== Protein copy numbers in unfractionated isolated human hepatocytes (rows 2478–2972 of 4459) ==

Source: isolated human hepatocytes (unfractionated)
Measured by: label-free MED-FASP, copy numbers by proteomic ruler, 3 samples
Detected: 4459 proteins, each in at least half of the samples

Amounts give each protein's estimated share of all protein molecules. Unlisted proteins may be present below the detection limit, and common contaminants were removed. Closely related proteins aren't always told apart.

2478. WARS1 [P23381]; 12 ppm
2479. ADAR [P55265]; 12 ppm
2480. CUL5 [Q93034]; 12 ppm
2481. ACAD10 [Q6JQN1]; 12 ppm
2482. DRG2 [P55039]; 12 ppm
2483. FOXRED1 [Q96CU9]; 12 ppm
2484. KRAS [P01116]; 12 ppm
2485. COMMD4 [Q9H0A8]; 12 ppm
2486. MAP2K2 [P36507]; 12 ppm
2487. MRPS27 [Q92552]; 12 ppm
2488. OXA1L [Q15070]; 12 ppm
2489. TIMMDC1 [Q9NPL8]; 12 ppm
2490. ANKFY1 [Q9P2R3]; 12 ppm
2491. SMIM7 [Q9BQ49]; 12 ppm
2492. RHOB [P62745]; 12 ppm
2493. NAA50 [Q9GZZ1]; 12 ppm
2494. CHMP1B [Q7LBR1]; 12 ppm
2495. DUT [P33316]; 12 ppm
2496. SLC25A25 [Q6KCM7]; 12 ppm
2497. NT5C2 [P49902]; 12 ppm
2498. GMDS [O60547]; 12 ppm
2499. SLC38A4 [Q969I6]; 12 ppm
2500. IPO9 [Q96P70]; 12 ppm
2501. MRPL1 [Q9BYD6]; 12 ppm
2502. PAIP1 [Q9H074]; 12 ppm
2503. BRCC3 [P46736]; 12 ppm
2504. CARD19 [Q96LW7]; 12 ppm
2505. C19orf53 [Q9UNZ5]; 12 ppm
2506. SEC14L3 [Q9UDX4]; 12 ppm
2507. FAM3C [Q92520]; 12 ppm
2508. SLC30A1 [Q9Y6M5]; 12 ppm
2509. MRPS28 [Q9Y2Q9]; 12 ppm
2510. TIMM10B [Q9Y5J6]; 12 ppm
2511. SEH1L [Q96EE3]; 12 ppm
2512. RNPS1 [Q15287]; 12 ppm
2513. FAM8A1 [Q9UBU6]; 12 ppm
2514. MFN2 [O95140]; 12 ppm
2515. DPYSL2 [Q16555]; 12 ppm
2516. ACSM1 [Q08AH1]; 12 ppm
2517. PTPMT1 [Q8WUK0]; 12 ppm
2518. EGFR [P00533]; 12 ppm
2519. NHLRC2 [Q8NBF2]; 11 ppm
2520. CTSC [P53634]; 11 ppm
2521. DHRS11 [Q6UWP2]; 11 ppm
2522. WIPI1 [Q5MNZ9]; 11 ppm
2523. SEC22A [Q96IW7]; 11 ppm
2524. NLRX1 [Q86UT6]; 11 ppm
2525. RALA [P11233]; 11 ppm
2526. AHSG [P02765]; 11 ppm
2527. MFAP1 [P55081]; 11 ppm
2528. TIMM29 [Q9BSF4]; 11 ppm
2529. CDK5 [Q00535]; 11 ppm
2530. MRPL44 [Q9H9J2]; 11 ppm
2531. NFIA [Q12857]; 11 ppm
2532. PEX16 [Q9Y5Y5]; 11 ppm
2533. TMEM214 [Q6NUQ4]; 11 ppm
2534. PCYT1A [P49585]; 11 ppm
2535. MARS2 [Q96GW9]; 11 ppm
2536. CUTC [Q9NTM9]; 11 ppm
2537. GLUD2 [P49448]; 11 ppm
2538. CIAPIN1 [Q6FI81]; 11 ppm
2539. LMAN2L [Q9H0V9]; 11 ppm
2540. FARP1 [Q9Y4F1]; 11 ppm
2541. THEM4 [Q5T1C6]; 11 ppm
2542. MRPS22 [P82650]; 11 ppm
2543. NHP2 [Q9NX24]; 11 ppm
2544. GRAMD4 [Q6IC98]; 11 ppm
2545. DCTN5 [Q9BTE1]; 11 ppm
2546. UBE2G2 [P60604]; 11 ppm
2547. CES3 [Q6UWW8]; 11 ppm
2548. SRSF5 [Q13243]; 11 ppm
2549. COMMD5 [Q9GZQ3]; 11 ppm
2550. CLCC1 [Q96S66]; 11 ppm
2551. ZNRD2 [O60232]; 11 ppm
2552. SOWAHC [Q53LP3]; 11 ppm
2553. TRAPPC5 [Q8IUR0]; 11 ppm
2554. POLR2E [P19388]; 11 ppm
2555. MYO6 [Q9UM54]; 11 ppm
2556. UBE4A [Q14139]; 11 ppm
2557. SLC35F6 [Q8N357]; 11 ppm
2558. MAPRE2 [Q15555]; 11 ppm
2559. ARHGEF10L [Q9HCE6]; 11 ppm
2560. MRPS23 [Q9Y3D9]; 11 ppm
2561. UBLCP1 [Q8WVY7]; 11 ppm
2562. AGPAT1 [Q99943]; 11 ppm
2563. TOP1 [P11387]; 11 ppm
2564. PPAT [Q06203]; 11 ppm
2565. PITHD1 [Q9GZP4]; 11 ppm
2566. TCEA3 [O75764]; 11 ppm
2567. CTSF [Q9UBX1]; 11 ppm
2568. YKT6 [O15498]; 11 ppm
2569. PNPT1 [Q8TCS8]; 11 ppm
2570. PSME3 [P61289]; 11 ppm
2571. INF2 [Q27J81]; 11 ppm
2572. RAB33B [Q9H082]; 11 ppm
2573. GIPC2 [Q8TF65]; 11 ppm
2574. MTREX [P42285]; 11 ppm
2575. IFI35 [P80217]; 11 ppm
2576. PNPLA6 [Q8IY17]; 11 ppm
2577. RTCA [O00442]; 11 ppm
2578. BOLA3 [Q53S33]; 11 ppm
2579. LDAH [Q9H6V9]; 11 ppm
2580. PEX5 [P50542]; 11 ppm
2581. NAA10 [P41227]; 11 ppm
2582. TGOLN2 [O43493]; 11 ppm
2583. TMEM135 [Q86UB9]; 11 ppm
2584. EIF2B3 [Q9NR50]; 11 ppm
2585. LYRM7 [Q5U5X0]; 11 ppm
2586. CD2AP [Q9Y5K6]; 11 ppm
2587. TAPT1 [Q6NXT6]; 11 ppm
2588. SCAMP2 [O15127]; 10 ppm
2589. IFIT3 [O14879]; 10 ppm
2590. POLDIP3 [Q9BY77]; 10 ppm
2591. CTPS1 [P17812]; 10 ppm
2592. LYZ [P61626]; 10 ppm
2593. TAPBP [O15533]; 10 ppm
2594. MRPS26 [Q9BYN8]; 10 ppm
2595. CUL2 [Q13617]; 10 ppm
2596. PURB [Q96QR8]; 10 ppm
2597. SEC23IP [Q9Y6Y8]; 10 ppm
2598. MVP [Q14764]; 10 ppm
2599. YIF1A [O95070]; 10 ppm
2600. MRPL13 [Q9BYD1]; 10 ppm
2601. TXNL4A [P83876]; 10 ppm
2602. TMEM230 [Q96A57]; 10 ppm
2603. MRRF [Q96E11]; 10 ppm
2604. DIO1 [P49895]; 10 ppm
2605. LONP2 [Q86WA8]; 10 ppm
2606. PFAS [O15067]; 10 ppm
2607. SLC9B2 [Q86UD5]; 10 ppm
2608. FAM210A [Q96ND0]; 10 ppm
2609. SLC13A5 [Q86YT5]; 10 ppm
2610. SLC29A1 [Q99808]; 10 ppm
2611. SEC24B [O95487]; 10 ppm
2612. CASP6 [P55212]; 10 ppm
2613. DYNC1I2 [Q13409]; 10 ppm
2614. ATP12A [P54707]; 10 ppm
2615. RHBDD1 [Q8TEB9]; 10 ppm
2616. ISCU [Q9H1K1]; 10 ppm
2617. ZNF207 [O43670]; 10 ppm
2618. IRF3 [Q14653]; 10 ppm
2619. BACC1 [Q8IXM2]; 10 ppm
2620. C1R [P00736]; 10 ppm
2621. MRPL15 [Q9P015]; 10 ppm
2622. COPS8 [Q99627]; 10 ppm
2623. C19orf25 [Q9UFG5]; 10 ppm
2624. RAB8B [Q92930]; 10 ppm
2625. FCSK [Q8N0W3]; 10 ppm
2626. WDR82 [Q6UXN9]; 10 ppm
2627. H1-1 [Q02539]; 10 ppm
2628. PARS2 [Q7L3T8]; 10 ppm
2629. LIPA [P38571]; 10 ppm
2630. ITPRID2 [P28290]; 10 ppm
2631. KYAT3 [Q6YP21]; 10 ppm
2632. KLC4 [Q9NSK0]; 10 ppm
2633. EIF4G2 [P78344]; 10 ppm
2634. ZW10 [O43264]; 9.9 ppm
2635. SEC23B [Q15437]; 9.9 ppm
2636. QKI [Q96PU8]; 9.9 ppm
2637. CHMP2B [Q9UQN3]; 9.9 ppm
2638. PLIN1 [O60240]; 9.9 ppm
2639. SORBS1 [Q9BX66]; 9.9 ppm
2640. SMC3 [Q9UQE7]; 9.9 ppm
2641. BCAM [P50895]; 9.9 ppm
2642. MECP2 [P51608]; 9.9 ppm
2643. OGFR [Q9NZT2]; 9.9 ppm
2644. FGL1 [Q08830]; 9.9 ppm
2645. LANCL2 [Q9NS86]; 9.8 ppm
2646. GSTM4 [Q03013]; 9.8 ppm
2647. MOB1A/MOB1B [Q9H8S9]; 9.8 ppm
2648. MIPEP [Q99797]; 9.8 ppm
2649. TSPAN9 [O75954]; 9.8 ppm
2650. SQLE [Q14534]; 9.8 ppm
2651. RAB35 [Q15286]; 9.8 ppm
2652. CCDC51 [Q96ER9]; 9.8 ppm
2653. RAP1GDS1 [P52306]; 9.8 ppm
2654. BLVRA [P53004]; 9.7 ppm
2655. SAE1 [Q9UBE0]; 9.7 ppm
2656. MT-CO1 [P00395]; 9.7 ppm
2657. PGPEP1 [Q9NXJ5]; 9.7 ppm
2658. EXOSC6 [Q5RKV6]; 9.7 ppm
2659. TPR [P12270]; 9.7 ppm
2660. AKT1S1 [Q96B36]; 9.7 ppm
2661. SNX9 [Q9Y5X1]; 9.7 ppm
2662. MAP7 [Q14244]; 9.6 ppm
2663. P4HA1 [P13674]; 9.6 ppm
2664. MRPL38 [Q96DV4]; 9.6 ppm
2665. ATP6V1C1 [P21283]; 9.6 ppm
2666. EPB41 [P11171]; 9.6 ppm
2667. MBNL1 [Q9NR56]; 9.6 ppm
2668. CD9 [P21926]; 9.6 ppm
2669. GNAO1 [P09471]; 9.6 ppm
2670. CLDN1 [O95832]; 9.6 ppm
2671. HBS1L [Q9Y450]; 9.5 ppm
2672. LYRM1 [O43325]; 9.5 ppm
2673. SNF8 [Q96H20]; 9.5 ppm
2674. MYORG [Q6NSJ0]; 9.5 ppm
2675. ARHGDIB [P52566]; 9.4 ppm
2676. MAN2B1 [O00754]; 9.4 ppm
2677. C11orf98 [E9PRG8]; 9.4 ppm
2678. MME [P08473]; 9.4 ppm
2679. MAPRE1 [Q15691]; 9.4 ppm
2680. TMX4 [Q9H1E5]; 9.4 ppm
2681. PPM1B [O75688]; 9.4 ppm
2682. AARS2 [Q5JTZ9]; 9.4 ppm
2683. CNIH1 [O95406]; 9.3 ppm
2684. PEX19/DCAF8 [P40855]; 9.3 ppm
2685. TP53RK [Q96S44]; 9.3 ppm
2686. GNAQ [P50148]; 9.3 ppm
2687. LGALSL [Q3ZCW2]; 9.3 ppm
2688. MRPS33 [Q9Y291]; 9.3 ppm
2689. EIF2A [Q9BY44]; 9.3 ppm
2690. IGKV3D-20/IGKV3-20 [A0A0C4DH25]; 9.3 ppm
2691. ACACA [Q13085]; 9.3 ppm
2692. RANGAP1 [P46060]; 9.3 ppm
2693. RBBP4 [Q09028]; 9.3 ppm
2694. GSTA4 [O15217]; 9.2 ppm
2695. GNPAT [O15228]; 9.2 ppm
2696. PDCD4 [Q53EL6]; 9.2 ppm
2697. NFIC [P08651]; 9.2 ppm
2698. PDHX [O00330]; 9.2 ppm
2699. KYAT1 [Q16773]; 9.2 ppm
2700. SNRNP40 [Q96DI7]; 9.2 ppm
2701. EPN1 [Q9Y6I3]; 9.2 ppm
2702. PNN [Q9H307]; 9.1 ppm
2703. CRELD2 [Q6UXH1]; 9.1 ppm
2704. PLG [P00747]; 9.1 ppm
2705. HCCS [P53701]; 9.1 ppm
2706. SRP19 [P09132]; 9.1 ppm
2707. SCRIB [Q14160]; 9 ppm
2708. FHL1 [Q13642]; 9 ppm
2709. PBXIP1 [Q96AQ6]; 9 ppm
2710. PAFAH1B3 [Q15102]; 9 ppm
2711. UBA2 [Q9UBT2]; 9 ppm
2712. NAE1 [Q13564]; 9 ppm
2713. CTNNBL1 [Q8WYA6]; 9 ppm
2714. PRTN3 [P24158]; 9 ppm
2715. DAP3 [P51398]; 9 ppm
2716. SRM [P19623]; 8.9 ppm
2717. SELENOT [P62341]; 8.9 ppm
2718. PML [P29590]; 8.9 ppm
2719. ABCB1 [P08183]; 8.9 ppm
2720. NDUFAF7 [Q7L592]; 8.9 ppm
2721. SNAP23 [O00161]; 8.9 ppm
2722. CSNK2A2 [P19784]; 8.9 ppm
2723. TPRKB [Q9Y3C4]; 8.8 ppm
2724. DERL2 [Q9GZP9]; 8.8 ppm
2725. CYFIP1 [Q7L576]; 8.8 ppm
2726. EPB41L5 [Q9HCM4]; 8.8 ppm
2727. PTP4A2 [Q12974]; 8.8 ppm
2728. CCDC22 [O60826]; 8.8 ppm
2729. NT5E [P21589]; 8.8 ppm
2730. PGP [A6NDG6]; 8.8 ppm
2731. ARMCX3 [Q9UH62]; 8.8 ppm
2732. VMP1 [Q96GC9]; 8.8 ppm
2733. ADPGK [Q9BRR6]; 8.8 ppm
2734. DLG1 [Q12959]; 8.8 ppm
2735. BNIP3 [Q12983]; 8.8 ppm
2736. UBL4A [P11441]; 8.8 ppm
2737. EIF2B5 [Q13144]; 8.7 ppm
2738. IPO7 [O95373]; 8.7 ppm
2739. GYG1 [P46976]; 8.7 ppm
2740. GLTPD2 [A6NH11]; 8.7 ppm
2741. METAP1 [P53582]; 8.7 ppm
2742. ANKRD35 [Q8N283]; 8.6 ppm
2743. SERPINF2 [P08697]; 8.6 ppm
2744. MRPL45 [Q9BRJ2]; 8.6 ppm
2745. CIAO3 [Q9H6Q4]; 8.6 ppm
2746. NUMA1 [Q14980]; 8.6 ppm
2747. MOCS3 [O95396]; 8.5 ppm
2748. CUL1 [Q13616]; 8.5 ppm
2749. PDK2 [Q15119]; 8.5 ppm
2750. KIF5B [P33176]; 8.5 ppm
2751. DENND10/DENND10P1 [Q8TCE6]; 8.5 ppm
2752. ANXA1 [P04083]; 8.5 ppm
2753. GMPS [P49915]; 8.4 ppm
2754. NUDT12 [Q9BQG2]; 8.4 ppm
2755. EXOSC4 [Q9NPD3]; 8.4 ppm
2756. SH2D4A [Q9H788]; 8.4 ppm
2757. AIP [O00170]; 8.4 ppm
2758. TXLNA [P40222]; 8.4 ppm
2759. MRPS21 [P82921]; 8.4 ppm
2760. NECTIN2 [Q92692]; 8.4 ppm
2761. MAP2K3 [P46734]; 8.4 ppm
2762. UBAC2 [Q8NBM4]; 8.4 ppm
2763. MRPL53 [Q96EL3]; 8.4 ppm
2764. NUP62 [P37198]; 8.3 ppm
2765. VAC14 [Q08AM6]; 8.3 ppm
2766. ATP6V1D [Q9Y5K8]; 8.3 ppm
2767. MRPL48 [Q96GC5]; 8.3 ppm
2768. TMEM53 [Q6P2H8]; 8.3 ppm
2769. PTPN11 [Q06124]; 8.3 ppm
2770. CTSG [P08311]; 8.3 ppm
2771. GGT5 [P36269]; 8.3 ppm
2772. ASPSCR1 [Q9BZE9]; 8.2 ppm
2773. BET1 [O15155]; 8.2 ppm
2774. TUBA1A/TUBA3E [Q71U36]; 8.2 ppm
2775. MAN1A1 [P33908]; 8.2 ppm
2776. RAB12 [Q6IQ22]; 8.2 ppm
2777. MNDA [P41218]; 8.2 ppm
2778. NSUN2 [Q08J23]; 8.2 ppm
2779. PLSCR4 [Q9NRQ2]; 8.1 ppm
2780. FAM185A [Q8N0U4]; 8.1 ppm
2781. BCCIP [Q9P287]; 8.1 ppm
2782. ESYT2 [A0FGR8]; 8.1 ppm
2783. CELF1 [Q92879]; 8.1 ppm
2784. CFHR1/CFHR2 [Q03591]; 8.1 ppm
2785. RHEB [Q15382]; 8.1 ppm
2786. CSK [P41240]; 8.1 ppm
2787. NUP93 [Q8N1F7]; 8.1 ppm
2788. BCL2L1 [Q07817]; 8.1 ppm
2789. TAPBPL [Q9BX59]; 8.1 ppm
2790. POLR1C [O15160]; 8.1 ppm
2791. SMC1A [Q14683]; 8 ppm
2792. STX18 [Q9P2W9]; 8 ppm
2793. MACROH2A2 [Q9P0M6]; 8 ppm
2794. VPS26C [O14972]; 8 ppm
2795. DGLUCY [Q7Z3D6]; 8 ppm
2796. DDO [Q99489]; 8 ppm
2797. TNKS1BP1 [Q9C0C2]; 7.9 ppm
2798. CLPTM1L [Q96KA5]; 7.9 ppm
2799. FNTA [P49354]; 7.9 ppm
2800. COMMD1 [Q8N668]; 7.9 ppm
2801. TTC9C [Q8N5M4]; 7.9 ppm
2802. EMC3 [Q9P0I2]; 7.9 ppm
2803. CAMK2G [Q13555]; 7.9 ppm
2804. VPS45 [Q9NRW7]; 7.9 ppm
2805. MFF [Q9GZY8]; 7.9 ppm
2806. SERF2 [P84101]; 7.9 ppm
2807. PTS [Q03393]; 7.9 ppm
2808. IGSF8 [Q969P0]; 7.9 ppm
2809. MARCKS [P29966]; 7.9 ppm
2810. BABAM1 [Q9NWV8]; 7.9 ppm
2811. BOLA1 [Q9Y3E2]; 7.9 ppm
2812. BRIX1 [Q8TDN6]; 7.9 ppm
2813. ELOVL5 [Q9NYP7]; 7.9 ppm
2814. NOC4L [Q9BVI4]; 7.9 ppm
2815. RAB29 [O14966]; 7.8 ppm
2816. SF3B4 [Q15427]; 7.8 ppm
2817. AK6 [Q9Y3D8]; 7.8 ppm
2818. DEPTOR [Q8TB45]; 7.8 ppm
2819. CARM1 [Q86X55]; 7.8 ppm
2820. ECPAS [Q5VYK3]; 7.8 ppm
2821. CHP1 [Q99653]; 7.8 ppm
2822. FOCAD [Q5VW36]; 7.8 ppm
2823. PIN1 [Q13526]; 7.8 ppm
2824. ERGIC2 [Q96RQ1]; 7.8 ppm
2825. YTHDC2 [Q9H6S0]; 7.8 ppm
2826. IFT27 [Q9BW83]; 7.8 ppm
2827. GOLGA2 [Q08379]; 7.8 ppm
2828. SLC30A7 [Q8NEW0]; 7.8 ppm
2829. IDH3G [P51553]; 7.8 ppm
2830. TEX264 [Q9Y6I9]; 7.7 ppm
2831. LAGE3 [Q14657]; 7.7 ppm
2832. CMC2 [Q9NRP2]; 7.7 ppm
2833. UBQLN2 [Q9UHD9]; 7.7 ppm
2834. MRPL54 [Q6P161]; 7.7 ppm
2835. RXRA [P19793]; 7.7 ppm
2836. GLG1 [Q92896]; 7.7 ppm
2837. ACOT8 [O14734]; 7.6 ppm
2838. GPT2 [Q8TD30]; 7.6 ppm
2839. TNFAIP8L1 [Q8WVP5]; 7.6 ppm
2840. VPS35L [Q7Z3J2]; 7.6 ppm
2841. ATP6V1H [Q9UI12]; 7.6 ppm
2842. RBMXL1 [Q96E39]; 7.6 ppm
2843. MRPS24 [Q96EL2]; 7.6 ppm
2844. HMG20A [Q9NP66]; 7.6 ppm
2845. HLA-B [P01889]; 7.6 ppm
2846. SERPINB9 [P50453]; 7.6 ppm
2847. GUK1 [Q16774]; 7.6 ppm
2848. FCER1G [P30273]; 7.6 ppm
2849. DFFA [O00273]; 7.5 ppm
2850. CAPN7 [Q9Y6W3]; 7.5 ppm
2851. VTI1B [Q9UEU0]; 7.5 ppm
2852. PSIP1 [O75475]; 7.5 ppm
2853. CTDSP1 [Q9GZU7]; 7.5 ppm
2854. WDR44 [Q5JSH3]; 7.5 ppm
2855. APOM [O95445]; 7.5 ppm
2856. UBE2G1 [P62253]; 7.5 ppm
2857. ATXN10 [Q9UBB4]; 7.5 ppm
2858. ZC3HAV1 [Q7Z2W4]; 7.5 ppm
2859. AP3S1 [Q92572]; 7.5 ppm
2860. SLC43A1 [O75387]; 7.5 ppm
2861. COMMD8 [Q9NX08]; 7.5 ppm
2862. FNDC3A [Q9Y2H6]; 7.4 ppm
2863. CNN2 [Q99439]; 7.4 ppm
2864. F2 [P00734]; 7.4 ppm
2865. CDH2 [P19022]; 7.4 ppm
2866. HMGB2 [P26583]; 7.4 ppm
2867. CUL4A [Q13619]; 7.4 ppm
2868. PLIN5 [Q00G26]; 7.4 ppm
2869. PLRG1 [O43660]; 7.4 ppm
2870. KBTBD11 [O94819]; 7.3 ppm
2871. CSTF2 [P33240]; 7.3 ppm
2872. HLA-DRA [P01903]; 7.3 ppm
2873. GSTA3 [Q5JW85]; 7.3 ppm
2874. C1RL [Q9NZP8]; 7.3 ppm
2875. HINT3 [Q9NQE9]; 7.3 ppm
2876. HSPH1 [Q92598]; 7.3 ppm
2877. TMEM30A [Q9NV96]; 7.3 ppm
2878. UQCC4 [Q4G0I0]; 7.2 ppm
2879. DYSF [O75923]; 7.2 ppm
2880. L3HYPDH [Q96EM0]; 7.2 ppm
2881. SYNGR2 [O43760]; 7.2 ppm
2882. PUS1 [Q9Y606]; 7.2 ppm
2883. ZBTB8OS [Q8IWT0]; 7.2 ppm
2884. INTS10 [Q9NVR2]; 7.2 ppm
2885. CASK [O14936]; 7.2 ppm
2886. ADSS2 [P30520]; 7.2 ppm
2887. ESRP2 [Q9H6T0]; 7.2 ppm
2888. STX12 [Q86Y82]; 7.2 ppm
2889. VASP [P50552]; 7.2 ppm
2890. IMPACT [Q9P2X3]; 7.2 ppm
2891. COL18A1 [P39060]; 7.2 ppm
2892. LRRC40 [Q9H9A6]; 7.2 ppm
2893. OCLN [Q16625]; 7.1 ppm
2894. TPST2 [O60704]; 7.1 ppm
2895. PHAF1 [Q9BSU1]; 7.1 ppm
2896. AFDN [P55196]; 7.1 ppm
2897. ZFR [Q96KR1]; 7.1 ppm
2898. NCALD [P61601]; 7 ppm
2899. ATG3 [Q9NT62]; 7 ppm
2900. DNAJB2 [P25686]; 7 ppm
2901. GNA13 [Q14344]; 7 ppm
2902. ARAF [P10398]; 7 ppm
2903. SEPTIN6 [Q14141]; 7 ppm
2904. NADSYN1 [Q6IA69]; 7 ppm
2905. PLIN2 [Q99541]; 6.9 ppm
2906. TIAL1/TIA1 [Q01085]; 6.9 ppm
2907. MYADM [Q96S97]; 6.9 ppm
2908. CYP39A1 [Q9NYL5]; 6.9 ppm
2909. OXNAD1 [Q96HP4]; 6.9 ppm
2910. ARIH1 [Q9Y4X5]; 6.9 ppm
2911. AKT1 [P31749]; 6.9 ppm
2912. BCHE [P06276]; 6.9 ppm
2913. SPAG9 [O60271]; 6.9 ppm
2914. CMTM6 [Q9NX76]; 6.9 ppm
2915. FIP1L1 [Q6UN15]; 6.9 ppm
2916. NUP85 [Q9BW27]; 6.9 ppm
2917. QPCTL [Q9NXS2]; 6.8 ppm
2918. TIMM21 [Q9BVV7]; 6.8 ppm
2919. HPN [P05981]; 6.8 ppm
2920. ABRAXAS2 [Q15018]; 6.8 ppm
2921. RANBP3 [Q9H6Z4]; 6.8 ppm
2922. BCLAF1 [Q9NYF8]; 6.8 ppm
2923. CLC [Q05315]; 6.7 ppm
2924. HDGFL2 [Q7Z4V5]; 6.7 ppm
2925. PPP4R1 [Q8TF05]; 6.7 ppm
2926. DTX3L [Q8TDB6]; 6.7 ppm
2927. CYP2U1 [Q7Z449]; 6.7 ppm
2928. USP7 [Q93009]; 6.7 ppm
2929. STAT5B/STAT5A [P51692]; 6.7 ppm
2930. RCN2 [Q14257]; 6.7 ppm
2931. DGUOK [Q16854]; 6.7 ppm
2932. EIF4E2 [O60573]; 6.7 ppm
2933. OTULIN [Q96BN8]; 6.7 ppm
2934. TMEM43 [Q9BTV4]; 6.7 ppm
2935. PPP2R5D [Q14738]; 6.7 ppm
2936. DDX23 [Q9BUQ8]; 6.7 ppm
2937. SLC3A1 [Q07837]; 6.6 ppm
2938. MRPL40 [Q9NQ50]; 6.6 ppm
2939. TNPO3 [Q9Y5L0]; 6.6 ppm
2940. PRKCA [P17252]; 6.6 ppm
2941. RBM47 [A0AV96]; 6.6 ppm
2942. MPO [P05164]; 6.6 ppm
2943. EMC10 [Q5UCC4]; 6.6 ppm
2944. HUWE1 [Q7Z6Z7]; 6.6 ppm
2945. RPS6KA3 [P51812]; 6.6 ppm
2946. EDEM3 [Q9BZQ6]; 6.6 ppm
2947. TMEM41A [Q96HV5]; 6.6 ppm
2948. POLR2C [P19387]; 6.6 ppm
2949. LAMTOR2 [Q9Y2Q5]; 6.6 ppm
2950. THUMPD1 [Q9NXG2]; 6.6 ppm
2951. AASDHPPT [Q9NRN7]; 6.5 ppm
2952. LEMD2 [Q8NC56]; 6.5 ppm
2953. FHIP2A [Q5W0V3]; 6.5 ppm
2954. UBE2D1 [P51668]; 6.5 ppm
2955. S100A6 [P06703]; 6.5 ppm
2956. SRRM2 [Q9UQ35]; 6.5 ppm
2957. CFH [P08603]; 6.5 ppm
2958. UBE2H [P62256]; 6.5 ppm
2959. TUBA1C [Q9BQE3]; 6.5 ppm
2960. MRPL9 [Q9BYD2]; 6.5 ppm
2961. RTN4IP1 [Q8WWV3]; 6.4 ppm
2962. TBC1D23 [Q9NUY8]; 6.4 ppm
2963. SC5D [O75845]; 6.4 ppm
2964. LIMD1 [Q9UGP4]; 6.4 ppm
2965. NUDT16L1 [Q9BRJ7]; 6.4 ppm
2966. UGT2A1 [D6RFW5]; 6.4 ppm
2967. APPL1 [Q9UKG1]; 6.4 ppm
2968. ABCB6 [Q9NP58]; 6.4 ppm
2969. MRPL37 [Q9BZE1]; 6.3 ppm
2970. PPP3CA [Q08209]; 6.3 ppm
2971. RPL7L1 [Q6DKI1]; 6.3 ppm
2972. RWDD1 [Q9H446]; 6.3 ppm